== PC O-18:1_18:2 ==

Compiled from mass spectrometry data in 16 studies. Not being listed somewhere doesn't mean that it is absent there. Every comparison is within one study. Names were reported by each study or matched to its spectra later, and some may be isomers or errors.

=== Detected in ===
* blood plasma (Mus musculus); 3 studies
* blood plasma (Homo sapiens); 2 studies
* left ventricle (Homo sapiens); 2 studies
* tongue (Homo sapiens); 1 study
* subcutaneous adipose tissue (Homo sapiens); 1 study
* visceral adipose tissue (Homo sapiens); 1 study
* MIA PaCa-2 cells (Homo sapiens); 1 study
* PANC-1 cells (Homo sapiens); 1 study
* HT-1080 cells (Homo sapiens); 1 study
* brown adipose tissue (Mus musculus); 1 study
* ear skin (Mus musculus); 1 study
* kidney (Mus musculus); 1 study
* liver (Mus musculus); 1 study
* heart (Mus musculus); 1 study
* bone marrow myeloid cells (Mus musculus); 1 study
* heart ventricle (Mus musculus); 1 study
* bone marrow-derived macrophages (Mus musculus); 1 study
* cultured cells (Mycoplasma mycoides); 1 study

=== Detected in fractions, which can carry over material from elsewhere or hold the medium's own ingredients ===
* kidney cortex, mitochondria (Rattus norvegicus); 1 study

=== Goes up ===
* blood plasma of 26-week-old female mice; alkylglycerol diet vs standard chow, in dilated cardiomyopathy: 9.4-fold (n=7)
* blood plasma of 26-week-old female mice; alkylglycerol diet vs standard chow, in non-transgenic mice: 10-fold (n=11)
* blood plasma of 26-week-old male mice; alkylglycerol diet vs standard chow, in dilated cardiomyopathy: 7.4-fold (n=8)
* ventricles of 26-week-old female mice; alkylglycerol diet vs standard chow, in dilated cardiomyopathy: 7.5-fold (n=7)
* ventricles of 26-week-old female mice; alkylglycerol diet vs standard chow, in non-transgenic mice: 16-fold (n=11)
* ventricles of 26-week-old male mice; alkylglycerol diet vs standard chow, in dilated cardiomyopathy: 6.7-fold (n=8)
* ventricles of 26-week-old male mice; alkylglycerol diet vs standard chow, in non-transgenic mice: 13-fold (n=7)
* liver of 8-10 week old male C57BL/6J mice; Fads2 knockout vs wild type: 1.9-fold (n=3)

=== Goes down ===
* ventricles of approximately 20-week-old female FVB/N mice; dnPI3K transgene (homozygous) vs non-transgenic, females: 1.6-fold (n=11)